Title: C2 domain-containing protein 3 (C2cd3) in Mus musculus

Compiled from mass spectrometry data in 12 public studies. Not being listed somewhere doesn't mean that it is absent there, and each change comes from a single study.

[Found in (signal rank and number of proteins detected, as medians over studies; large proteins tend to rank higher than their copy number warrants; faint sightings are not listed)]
cortical GFP-negative cells — rank 1900 of 4700 (1 study)
anterior presomitic mesoderm — rank 4100 of 7800 (1 study)
somites — rank 4100 of 7800 (1 study)
MIN6 cells — rank 4600 of 8300 (1 study)
CD8+ T cells — rank 4200 of 6500 (1 study)
posterior presomitic mesoderm — rank 4600 of 7800 (1 study)
blood progenitor cells — rank 4800 of 8300 (1 study)
femur — rank 4200 of 6200 (1 study)
muscle stem cells — rank 4500 of 6900 (1 study)
embryonic fibroblasts — rank 4900 of 7700 (1 study)

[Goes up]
Myc knockout vs control — splenic follicular B cells from mice, sorted and activated in culture with anti-IgM and IL-4 for 24 h — 1.6x (n=3)
early diplotene vs late pachytene spermatocytes — sorted male germ cells from mouse testis — 2.5x (n=3)

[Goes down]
LPS and IL-4 (24 h) vs naive — CD19+ B cells sorted from lymph nodes of adult C57BL/6 mice — 2x (n=3)
IL-4 vs untreated — cultured primary mouse mast cells — 2.6x (n=4)
IgE and IL-4 vs untreated — cultured primary mouse mast cells — 4.2x (n=4)
IgE and IL-33 vs untreated — cultured primary mouse mast cells — 1.7x (n=4)
IgE, IL-4 and IL-33 vs untreated — cultured primary mouse mast cells — 4.9x (n=4)

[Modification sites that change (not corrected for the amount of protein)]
S2119 phosphorylation (Q52KB6): Ybx1 shRNA knockdown vs non-targeting shRNA — mouse Ba/F3 pro-B cells expressing JAK2 V617F — 1.6x lower (n=4)